== At4g30990 (ARM repeat superfamily protein) in Arabidopsis thaliana ==

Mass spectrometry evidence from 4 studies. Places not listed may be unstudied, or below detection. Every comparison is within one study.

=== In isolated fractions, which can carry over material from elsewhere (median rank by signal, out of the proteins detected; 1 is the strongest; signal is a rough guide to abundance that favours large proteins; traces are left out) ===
inflorescence, nuclei-enriched extract  rank 750 of 3200 (1 study)

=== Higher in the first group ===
imbibed (48 h) vs freshly harvested seeds, polysomal fraction — seeds of Arabidopsis thaliana accession Col-0 — 4.6× (n=3)

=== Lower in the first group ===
Cvi-0 vs Col-0, imbibed seeds, polysomal fraction — seeds of Arabidopsis thaliana accession Cvi-0 vs seeds of Arabidopsis thaliana accession Col-0 — 2.7× (n=3)
nitrogen starvation vs control with nitrogen, in atg5 knockout — Arabidopsis thaliana plants — 2.8× (n=4)
nitrogen starvation vs control with nitrogen, in atg7 knockout — Arabidopsis thaliana plants — 3.7× (n=4)

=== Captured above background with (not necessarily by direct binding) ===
FUL-GFP pull-down vs control anti-GFP IP without FUL-GFP — anti-GFP immunoprecipitates from nuclei of inflorescence meristems of Arabidopsis thaliana 35S:AP1-GR ap1 cal plants — quantified only in IM FUL-GFP IP (n=2)